## AMP-Activated protein Kinase Gamma subunit (aakg-5), Caenorhabditis elegans

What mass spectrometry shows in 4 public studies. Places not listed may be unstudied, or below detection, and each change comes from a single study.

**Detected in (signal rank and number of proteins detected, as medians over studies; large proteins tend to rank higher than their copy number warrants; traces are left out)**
• young adult: #3700 of 5400 (1 study)

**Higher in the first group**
• adult day 12 vs adult day 2, both control RNAi [whole adult Caenorhabditis elegans worms fed E. coli HT115]: quantified only in control day 12 (n=5)

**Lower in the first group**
• UV-B (60 mJ/cm2, 6 h) vs mock treatment [whole L1 larvae of Caenorhabditis elegans (wild type N2)]: 3.6x (n=5)
• UV-B (60 mJ/cm2, 6 h) vs mock treatment [whole L1 larvae of Caenorhabditis elegans lin-52(n771) mutants]: 1.6x (n=5)
• cisplatin (300 ug/ml, 6 h) vs untreated, in sek-1 mutants [1-day-old adult Caenorhabditis elegans sek-1 mutant worms]: 1.5x (n=4)

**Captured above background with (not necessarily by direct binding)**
• TurboID::NPP-14 pull-down vs TurboID::PIE-1 3'UTR control [TurboID proximity-labelling pull-downs from adult Caenorhabditis elegans]: 5.7x (n=3)